## TSG101 UEV domain-containing protein, Felis catus

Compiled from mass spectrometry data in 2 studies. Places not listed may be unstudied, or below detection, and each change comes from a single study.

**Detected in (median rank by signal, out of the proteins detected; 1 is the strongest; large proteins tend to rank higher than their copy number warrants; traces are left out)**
oocytes — #1500 of 3200 (1 study)
renal cortex — #1300 of 2600 (1 study)
renal medulla — #1300 of 2400 (1 study)